## nuc-1 (Deoxyribonuclease-2), Caenorhabditis elegans

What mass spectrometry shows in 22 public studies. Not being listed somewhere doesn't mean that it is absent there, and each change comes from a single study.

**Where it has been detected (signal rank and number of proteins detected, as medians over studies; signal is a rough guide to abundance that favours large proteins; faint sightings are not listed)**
• intestine  rank 720 of 2100 (1 study)
• gonad  rank 1000 of 2700 (1 study)
• whole body  rank 1500 of 5100 (7 studies, 1100 to 2800)
• young adult  rank 2100 of 5200 (2 studies, 2000 to 2300)
• whole animal  rank 2200 of 4700 (4 studies, 1100 to 2600)
• L4 larva  rank 2800 of 6000 (1 study)
• whole organism  rank 2600 of 4800 (4 studies, 2300 to 2900)
• larva  rank 2200 of 3300 (1 study)

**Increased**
• adult day 10 vs adult day 1, in single whole adult Caenorhabditis elegans worms: 1.8× (n=10)
• adult day 5 vs adult day 1, in single whole adult Caenorhabditis elegans worms: 2.1× (n=11)
• day 6 vs day 0, wild type, in insoluble protein aggregates from Caenorhabditis elegans: 2.3× (n=3)

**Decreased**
• ufd-3 mutant vs wild type, in whole Caenorhabditis elegans worms: 1.8× (n=3)
• added Sip1 vs no added chaperone, in soluble fraction of lysate from non-synchronized hsp-17 deletion Caenorhabditis elegans heated at 37 °C: 1.6× (n=4)
• adult day 12 vs adult day 2, both control RNAi, in whole adult Caenorhabditis elegans worms fed E. coli HT115: 2× (n=5)
• cisplatin (300 ug/ml, 6 h) vs untreated, in 1-day-old adult Caenorhabditis elegans wild-type worms: 1.5× (n=4)
• cisplatin (300 ug/ml, 6 h) vs untreated, in sek-1 mutants, in 1-day-old adult Caenorhabditis elegans sek-1 mutant worms: 2.4× (n=4)

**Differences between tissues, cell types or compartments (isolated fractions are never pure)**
• gonad vs intestine, tissue pooled from five worms, in Caenorhabditis elegans: 140× lower (n=4)
• gonad vs intestine, in Caenorhabditis elegans: 36× lower (n=3)